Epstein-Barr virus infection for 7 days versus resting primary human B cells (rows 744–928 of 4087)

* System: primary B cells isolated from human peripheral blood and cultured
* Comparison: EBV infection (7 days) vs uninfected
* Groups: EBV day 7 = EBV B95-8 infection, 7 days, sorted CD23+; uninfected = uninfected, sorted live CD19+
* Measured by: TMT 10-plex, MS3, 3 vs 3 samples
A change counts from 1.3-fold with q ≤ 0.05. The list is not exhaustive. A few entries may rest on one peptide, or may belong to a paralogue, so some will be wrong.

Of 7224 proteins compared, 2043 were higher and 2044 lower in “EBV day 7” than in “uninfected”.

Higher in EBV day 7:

| gene | protein id | name | fold | same direction in | q |
| --- | --- | --- | --- | --- | --- |
| APOBR | Q0VD83 | Apolipoprotein B receptor | 3.5× | 3/3 | 0.0003 |
| TGDS | O95455 | dTDP-D-glucose 4,6-dehydratase | 3.5× | 3/3 | 0.009 |
| OAS2 | P29728 | 2'-5'-oligoadenylate synthase 2 | 3.5× | 3/3 | 0.0001 |
| TMEM135 | Q86UB9 | Transmembrane protein 135 | 3.5× | 2/2 | 0.001 |
| NCKIPSD | Q9NZQ3 | NCK-interacting protein with SH3 domain | 3.5× | 2/2 | 0.02 |
| NOPCHAP1 | Q8N5I9 | NOP protein chaperone 1 | 3.5× | 3/3 | 0.002 |
| POLD2 | P49005 | DNA polymerase delta subunit 2 | 3.5× | 3/3 | 0.0004 |
| METTL2A | Q96IZ6 | tRNA N(3)-cytidine methyltransferase METTL2A | 3.5× | 3/3 | 0.0002 |
| ARV1 | Q9H2C2 | Protein ARV1 | 3.5× | 3/3 | 0.001 |
| UCK2 | Q9BZX2 | Uridine-cytidine kinase 2 | 3.5× | 3/3 | 0.0003 |
| FOCAD | Q5VW36 | Focadhesin | 3.5× | 3/3 | 0.0002 |
| BSPRY | Q5W0U4 | B box and SPRY domain-containing protein | 3.5× | 2/2 | 0.006 |
| PCNA | P12004 | Proliferating cell nuclear antigen | 3.5× | 3/3 | 0.002 |
| REC8 | O95072 | Meiotic recombination protein REC8 homolog | 3.5× | 3/3 | 0.002 |
| YRDC | Q86U90 | Threonylcarbamoyl-AMP synthase | 3.5× | 2/2 | 0.003 |
| TOMM7 | Q9P0U1 | Mitochondrial import receptor subunit TOM7 homolog | 3.5× | 3/3 | 0.007 |
| MTHFD1L | Q6UB35 | Monofunctional C1-tetrahydrofolate synthase, mitochondrial | 3.4× | 3/3 | 0.0001 |
| PRMT3 | O60678 | Protein arginine N-methyltransferase 3 | 3.4× | 3/3 | 0.0004 |
| CENPP | Q6IPU0 | Centromere protein P | 3.4× | 2/2 | 0.008 |
| MSTO1 | Q9BUK6 | Protein misato homolog 1 | 3.4× | 3/3 | 0.0005 |
| LDHA | P00338 | L-lactate dehydrogenase A chain | 3.4× | 3/3 | 9e-05 |
| FKBP9 | O95302 | Peptidyl-prolyl cis-trans isomerase FKBP9 | 3.4× | 3/3 | 0.001 |
| SRC | P12931 | Proto-oncogene tyrosine-protein kinase Src | 3.4× | 3/3 | 0.0003 |
| MCOLN2 | Q8IZK6 | Mucolipin-2 | 3.4× | 3/3 | 0.0007 |
| TONSL | Q96HA7 | Tonsoku-like protein | 3.4× | 3/3 | 0.0009 |
| TIMM17A | Q99595 | Mitochondrial import inner membrane translocase subunit Tim17-A | 3.4× | 3/3 | 0.002 |
| HAT1 | O14929 | Histone acetyltransferase type B catalytic subunit | 3.4× | 3/3 | 0.0002 |
| ORC1 | Q13415 | Origin recognition complex subunit 1 | 3.4× | 3/3 | 0.002 |
| NUDT12 | Q9BQG2 | NAD-capped RNA hydrolase NUDT12 | 3.4× | 3/3 | 0.0008 |
| PRC1 | O43663 | Protein regulator of cytokinesis 1 | 3.4× | 3/3 | 0.02 |
| ARMC9 | Q7Z3E5 | LisH domain-containing protein ARMC9 | 3.4× | 2/2 | 0.01 |
| METTL17 | Q9H7H0 | Ribosome assembly protein METTL17, mitochondrial | 3.4× | 3/3 | 0.0001 |
| DOT1L | Q8TEK3 | Histone-lysine N-methyltransferase, H3 lysine-79 specific | 3.4× | 3/3 | 0.005 |
| CLUAP1 | Q96AJ1 | Clusterin-associated protein 1 | 3.4× | 2/2 | 0.01 |
| IFIT2 | P09913 | Interferon-induced protein with tetratricopeptide repeats 2 | 3.3× | 3/3 | 0.002 |
| CRTAP | O75718 | Cartilage-associated protein | 3.3× | 3/3 | 0.0005 |
| LIME1 | Q9H400 | Lck-interacting transmembrane adapter 1 | 3.3× | 2/2 | 0.01 |
| CLUH | O75153 | Clustered mitochondria protein homolog | 3.3× | 3/3 | 0.009 |
| TOX2 | Q96NM4 | TOX high mobility group box family member 2 | 3.3× | 2/2 | 0.03 |
| SIVA1 | O15304 | Apoptosis regulatory protein Siva | 3.3× | 3/3 | 0.001 |
| NHLRC3 | Q5JS37 | NHL repeat-containing protein 3 | 3.3× | 2/2 | 0.005 |
| UBE2T | Q9NPD8 | Ubiquitin-conjugating enzyme E2 T | 3.3× | 2/2 | 0.03 |
| SH3RF1 | Q7Z6J0 | E3 ubiquitin-protein ligase SH3RF1 | 3.3× | 2/2 | 0.005 |
| TET3 | O43151 | Methylcytosine dioxygenase TET3 | 3.3× | 3/3 | 0.003 |
| SLC7A5 | Q01650 | Large neutral amino acids transporter small subunit 1 | 3.3× | 3/3 | 0.02 |
| HSPB1 | P04792 | Heat shock protein beta-1 | 3.3× | 3/3 | 0.001 |
| MELK | Q14680 | Maternal embryonic leucine zipper kinase | 3.3× | 3/3 | 0.005 |
| CTNNA1 | P35221 | Catenin alpha-1 | 3.3× | 3/3 | 0.0008 |
| HERC6 | Q8IVU3 | Probable E3 ubiquitin-protein ligase HERC6 | 3.2× | 2/2 | 0.003 |
| LAP3 | P28838 | Cytosol aminopeptidase | 3.2× | 3/3 | 0.0001 |
| CCR10 | P46092 | C-C chemokine receptor type 10 | 3.2× | 2/2 | 0.02 |
| FAM111A | Q96PZ2 | Serine protease FAM111A | 3.2× | 3/3 | 0.0001 |
| TP53I3 | Q53FA7 | Quinone oxidoreductase PIG3 | 3.2× | 3/3 | 0.0003 |
| CUEDC2 | Q9H467 | CUE domain-containing protein 2 | 3.2× | 3/3 | 0.0006 |
| KNOP1 | Q1ED39 | Lysine-rich nucleolar protein 1 | 3.2× | 3/3 | 0.001 |
| NUCB2 | P80303 | Nucleobindin-2 | 3.2× | 3/3 | 0.003 |
| TFDP1 | Q14186 | Transcription factor Dp-1 | 3.2× | 3/3 | 0.0005 |
| PAICS | P22234 | Bifunctional phosphoribosylaminoimidazole carboxylase/phosphoribosylaminoimidazole succinocarboxamide synthetase | 3.2× | 3/3 | 0.0001 |
| CCDC18 | Q5T9S5 | Coiled-coil domain-containing protein 18 | 3.2× | 3/3 | 0.0005 |
| XXYLT1 | Q8NBI6 | Xyloside xylosyltransferase 1 | 3.2× | 3/3 | 0.001 |
| GNA15 | P30679 | Guanine nucleotide-binding protein subunit alpha-15 | 3.2× | 3/3 | 0.01 |
| EPDR1 | Q9UM22 | Mammalian ependymin-related protein 1 | 3.2× | 3/3 | 0.002 |
| PXN | P49023 | Paxillin | 3.2× | 3/3 | 0.0007 |
| DNAJC1 | Q96KC8 | DnaJ homolog subfamily C member 1 | 3.2× | 3/3 | 0.001 |
| GNG5 | P63218 | Guanine nucleotide-binding protein G(I)/G(S)/G(O) subunit gamma-5 | 3.1× | 3/3 | 0.002 |
| SRGN | P10124 | Serglycin | 3.1× | 2/2 | 0.009 |
| TOPBP1 | Q92547 | DNA topoisomerase 2-binding protein 1 | 3.1× | 3/3 | 0.0002 |
| DNAJC3 | Q13217 | DnaJ homolog subfamily C member 3 | 3.1× | 3/3 | 0.0001 |
| SIL1 | Q9H173 | Nucleotide exchange factor SIL1 | 3.1× | 3/3 | 0.008 |
| HJURP | Q8NCD3 | Holliday junction recognition protein | 3.1× | 3/3 | 0.006 |
| KSR1 | Q8IVT5 | Kinase suppressor of Ras 1 | 3.1× | 3/3 | 0.0007 |
| STAT1 | P42224 | Signal transducer and activator of transcription 1-alpha/beta | 3.1× | 3/3 | 0.0004 |
| SERPINH1 | P50454 | Serpin H1 | 3.1× | 3/3 | 0.005 |
| SLC16A3 | O15427 | Monocarboxylate transporter 4 | 3.1× | 3/3 | 0.01 |
| JPT1 | Q9UK76 | Jupiter microtubule associated homolog 1 | 3.1× | 3/3 | 0.0009 |
| GPRIN1 | Q7Z2K8 | G protein-regulated inducer of neurite outgrowth 1 | 3.1× | 3/3 | 0.0001 |
| GAS7 | O60861 | Growth arrest-specific protein 7 | 3.1× | 3/3 | 0.001 |
| COL9A2 | Q14055 | Collagen alpha-2(IX) chain | 3.1× | 3/3 | 0.002 |
| SPC25 | Q9HBM1 | Kinetochore protein Spc25 | 3.1× | 3/3 | 0.04 |
| CENPH | Q9H3R5 | Centromere protein H | 3.1× | 3/3 | 0.005 |
| ANKRD52 | Q8NB46 | Serine/threonine-protein phosphatase 6 regulatory ankyrin repeat subunit C | 3.1× | 3/3 | 0.001 |
| CDK4 | P11802 | Cyclin-dependent kinase 4 | 3.1× | 3/3 | 0.0006 |
| EDRF1 | Q3B7T1 | Erythroid differentiation-related factor 1 | 3.1× | 3/3 | 0.0006 |
| SLCO4A1 | Q96BD0 | Solute carrier organic anion transporter family member 4A1 | 3.1× | 3/3 | 0.002 |
| CD151 | P48509 | CD151 antigen | 3.1× | 3/3 | 0.0005 |
| MREG | Q8N565 | Melanoregulin | 3.1× | 2/2 | 0.004 |
| PLA2G4A | P47712 | Cytosolic phospholipase A2 | 3.1× | 3/3 | 0.0006 |
| CENPO | Q9BU64 | Centromere protein O | 3.1× | 2/2 | 0.01 |
| IFT70A | Q86WT1 | Intraflagellar transport protein 70A | 3.1× | 3/3 | 0.006 |
| MINPP1 | Q9UNW1 | Multiple inositol polyphosphate phosphatase 1 | 3.1× | 3/3 | 0.001 |
| GPHN | Q9NQX3 | Gephyrin | 3.1× | 3/3 | 0.0002 |
| ATF3 | P18847 | Cyclic AMP-dependent transcription factor ATF-3 | 3.1× | 3/3 | 0.002 |

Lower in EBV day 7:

| symbol | accession | name | fold | same direction in | q |
| --- | --- | --- | --- | --- | --- |
| LYST | Q99698 | Lysosomal-trafficking regulator | 2.7× | 3/3 | 0.003 |
| PLEC | Q15149 | Plectin | 2.7× | 3/3 | 0.0002 |
| ARHGAP45 | Q92619 | Rho GTPase-activating protein 45 | 2.7× | 3/3 | 9e-05 |
| LIMD2 | Q9BT23 | LIM domain-containing protein 2 | 2.7× | 3/3 | 0.0003 |
| IL16 | Q14005 | Pro-interleukin-16 | 2.7× | 3/3 | 0.0001 |
| SH3BGRL | O75368 | Adapter SH3BGRL | 2.7× | 3/3 | 0.0003 |
| HIVEP2 | P31629 | Transcription factor HIVEP2 | 2.7× | 3/3 | 0.0003 |
| H6PD | O95479 | GDH/6PGL endoplasmic bifunctional protein | 2.7× | 3/3 | 0.0003 |
| GPX1 | P07203 | Glutathione peroxidase 1 | 2.7× | 3/3 | 0.002 |
| SLC25A46 | Q96AG3 | Mitochondrial outer membrane protein SLC25A46 | 2.7× | 3/3 | 0.0007 |
| NSMCE3 | Q96MG7 | Non-structural maintenance of chromosomes element 3 homolog | 2.7× | 3/3 | 0.0001 |
| STAG1 | Q8WVM7 | Cohesin subunit SA-1 | 2.7× | 3/3 | 0.0001 |
| UPF3A | Q9H1J1 | Regulator of nonsense transcripts 3A | 2.7× | 3/3 | 0.006 |
| SERPINB6 | P35237 | Serpin B6 | 2.6× | 3/3 | 0.0008 |
| STK39 | Q9UEW8 | STE20/SPS1-related proline-alanine-rich protein kinase | 2.6× | 3/3 | 0.0003 |
| MOB3B | Q86TA1 | MOB kinase activator 3B | 2.6× | 3/3 | 0.002 |
| MYO15A | Q9UKN7 | Unconventional myosin-XV | 2.6× | 3/3 | 0.0008 |
| CISD1 | Q9NZ45 | CDGSH iron-sulfur domain-containing protein 1 | 2.6× | 3/3 | 0.01 |
| NR4A3 | Q92570 | Nuclear receptor subfamily 4 group A member 3 | 2.6× | 2/2 | 0.003 |
| BIN1 | O00499 | Myc box-dependent-interacting protein 1 | 2.6× | 3/3 | 0.0002 |
| F9 | P00740 | Coagulation factor IX | 2.6× | 2/2 | 0.02 |
| NIPSNAP3B | Q9BS92 | Protein NipSnap homolog 3B | 2.6× | 3/3 | 0.0008 |
| RAB4B | P61018 | Ras-related protein Rab-4B | 2.6× | 3/3 | 0.0003 |
| NIBAN3 | Q86XR2 | Protein Niban 3 | 2.6× | 3/3 | 0.0003 |
| SERPINB8 | P50452 | Serpin B8 | 2.6× | 3/3 | 0.0004 |
| ZNF740 | Q8NDX6 | Zinc finger protein 740 | 2.6× | 3/3 | 0.003 |
| EPB41L3 | Q9Y2J2 | Band 4.1-like protein 3 | 2.6× | 3/3 | 0.0004 |
| NMNAT1 | Q9HAN9 | Nicotinamide/nicotinic acid mononucleotide adenylyltransferase 1 | 2.6× | 3/3 | 0.0004 |
| DGKA | P23743 | Diacylglycerol kinase alpha | 2.6× | 3/3 | 0.0003 |
| TSNAX | Q99598 | Translin-associated protein X | 2.6× | 3/3 | 0.0004 |
| BLOC1S4 | Q9NUP1 | Biogenesis of lysosome-related organelles complex 1 subunit 4 | 2.6× | 3/3 | 0.0004 |
| ABRAXAS1 | Q6UWZ7 | BRCA1-A complex subunit Abraxas 1 | 2.6× | 3/3 | 0.0002 |
| PARP1 | P09874 | Poly [ADP-ribose] polymerase 1 | 2.6× | 3/3 | 0.0001 |
| KMT2E | Q8IZD2 | Inactive histone-lysine N-methyltransferase 2E | 2.6× | 3/3 | 0.0002 |
| EML2 | O95834 | Echinoderm microtubule-associated protein-like 2 | 2.6× | 3/3 | 0.0003 |
| VPS13C | Q709C8 | Intermembrane lipid transfer protein VPS13C | 2.6× | 3/3 | 0.0001 |
| KAT8 | Q9H7Z6 | Histone acetyltransferase KAT8 | 2.6× | 3/3 | 0.0003 |
| PLEKHO1 | Q53GL0 | Pleckstrin homology domain-containing family O member 1 | 2.6× | 3/3 | 0.0002 |
| DGLUCY | Q7Z3D6 | D-glutamate cyclase, mitochondrial | 2.6× | 3/3 | 0.0001 |
| KLHL6 | Q8WZ60 | Kelch-like protein 6 | 2.5× | 3/3 | 0.002 |
| BRMS1 | Q9HCU9 | Breast cancer metastasis-suppressor 1 | 2.5× | 3/3 | 0.001 |
| FGR | P09769 | Tyrosine-protein kinase Fgr | 2.5× | 3/3 | 0.0001 |
| DNAJB2 | P25686 | DnaJ homolog subfamily B member 2 | 2.5× | 3/3 | 0.0006 |
| LZTFL1 | Q9NQ48 | Leucine zipper transcription factor-like protein 1 | 2.5× | 3/3 | 0.0009 |
| PURA | Q00577 | Transcriptional activator protein Pur-alpha | 2.5× | 3/3 | 0.0002 |
| ACAP2 | Q15057 | Arf-GAP with coiled-coil, ANK repeat and PH domain-containing protein 2 | 2.5× | 3/3 | 0.0002 |
| PLEKHF2 | Q9H8W4 | Pleckstrin homology domain-containing family F member 2 | 2.5× | 3/3 | 0.0002 |
| GSN | P06396 | Gelsolin | 2.5× | 3/3 | 0.0003 |
| TSPAN31 | Q12999 | Tetraspanin-31 | 2.5× | 3/3 | 0.0008 |
| PGS1 | Q32NB8 | CDP-diacylglycerol--glycerol-3-phosphate 3-phosphatidyltransferase, mitochondrial | 2.5× | 3/3 | 0.007 |
| FOSL2 | P15408 | Fos-related antigen 2 | 2.5× | 3/3 | 0.01 |
| ZNF787 | Q6DD87 | Zinc finger protein 787 | 2.5× | 3/3 | 0.0002 |
| GSR | P00390 | Glutathione reductase, mitochondrial | 2.5× | 3/3 | 0.0002 |
| NIPSNAP1 | Q9BPW8 | Protein NipSnap homolog 1 | 2.5× | 3/3 | 0.0005 |
| PRUNE1 | Q86TP1 | Exopolyphosphatase PRUNE1 | 2.5× | 2/2 | 0.003 |
| SNX29 | Q8TEQ0 | Sorting nexin-29 | 2.5× | 3/3 | 0.0001 |
| AFF3 | P51826 | AF4/FMR2 family member 3 | 2.5× | 3/3 | 0.0006 |
| RRAGA | Q7L523 | Ras-related GTP-binding protein A | 2.5× | 3/3 | 0.005 |
| NFKBIA | P25963 | NF-kappa-B inhibitor alpha | 2.5× | 2/2 | 0.009 |
| CD19 | P15391 | B-lymphocyte antigen CD19 | 2.5× | 3/3 | 0.0008 |
| RP2 | O75695 | Protein XRP2 | 2.5× | 3/3 | 0.0007 |
| GNG7 | O60262 | Guanine nucleotide-binding protein G(I)/G(S)/G(O) subunit gamma-7 | 2.5× | 3/3 | 0.002 |
| CD6 | P30203 | T-cell differentiation antigen CD6 | 2.5× | 2/2 | 0.002 |
| GRB2 | P62993 | Growth factor receptor-bound protein 2 | 2.5× | 3/3 | 0.0002 |
| KIAA1191 | Q96A73 | Putative monooxygenase p33MONOX | 2.5× | 3/3 | 0.0008 |
| STRN | O43815 | Striatin | 2.5× | 3/3 | 0.0003 |
| SLC25A11 | Q02978 | Mitochondrial 2-oxoglutarate/malate carrier protein | 2.5× | 3/3 | 0.0002 |
| DPP7 | Q9UHL4 | Dipeptidyl peptidase 2 | 2.5× | 3/3 | 0.005 |
| RNASE6 | Q93091 | Ribonuclease K6 | 2.5× | 3/3 | 0.005 |
| PHLPP1 | O60346 | PH domain leucine-rich repeat-containing protein phosphatase 1 | 2.5× | 2/2 | 0.005 |
| PRKRIP1 | Q9H875 | PRKR-interacting protein 1 | 2.5× | 3/3 | 0.0004 |
| BLOC1S6 | Q9UL45 | Biogenesis of lysosome-related organelles complex 1 subunit 6 | 2.5× | 3/3 | 0.0003 |
| RUNX1 | Q01196 | Runt-related transcription factor 1 | 2.5× | 3/3 | 0.003 |
| PHF20 | Q9BVI0 | PHD finger protein 20 | 2.5× | 3/3 | 0.0003 |
| RAB1B | Q9H0U4 | Ras-related protein Rab-1B | 2.5× | 3/3 | 0.007 |
| NIF3L1 | Q9GZT8 | NIF3-like protein 1 | 2.5× | 3/3 | 0.0003 |
| HIP1R | O75146 | Huntingtin-interacting protein 1-related protein | 2.5× | 3/3 | 0.0002 |
| NDUFB2 | O95178 | NADH dehydrogenase [ubiquinone] 1 beta subcomplex subunit 2, mitochondrial | 2.5× | 2/2 | 0.01 |
| UBE2I | P63279 | SUMO-conjugating enzyme UBC9 | 2.5× | 3/3 | 0.0002 |
| DPYSL2 | Q16555 | Dihydropyrimidinase-related protein 2 | 2.5× | 3/3 | 0.0001 |
| SMAP2 | Q8WU79 | Stromal membrane-associated protein 2 | 2.5× | 3/3 | 0.0002 |
| NUDT14 | O95848 | Uridine diphosphate glucose pyrophosphatase NUDT14 | 2.5× | 2/2 | 0.02 |
| IRF3 | Q14653 | Interferon regulatory factor 3 | 2.5× | 3/3 | 0.03 |
| LPP | Q93052 | Lipoma-preferred partner | 2.5× | 2/2 | 0.01 |
| INPP5D | Q92835 | Phosphatidylinositol 3,4,5-trisphosphate 5-phosphatase 1 | 2.5× | 3/3 | 0.0002 |
| TXNIP | Q9H3M7 | Thioredoxin-interacting protein | 2.5× | 3/3 | 0.0003 |
| GBA2 | Q9HCG7 | Non-lysosomal glucosylceramidase | 2.5× | 2/2 | 0.03 |
| SENP7 | Q9BQF6 | Sentrin-specific protease 7 | 2.5× | 3/3 | 0.0005 |
| NIPSNAP2 | O75323 | Protein NipSnap homolog 2 | 2.5× | 3/3 | 0.0002 |
| PRDM2 | Q13029 | PR domain zinc finger protein 2 | 2.5× | 3/3 | 0.0002 |
| LAMP1 | P11279 | Lysosome-associated membrane glycoprotein 1 | 2.5× | 3/3 | 0.001 |
| PLXNA1 | Q9UIW2 | Plexin-A1 | 2.5× | 2/2 | 0.03 |
| ZFY | P08048 | Zinc finger Y-chromosomal protein | 2.4× | 3/3 | 0.004 |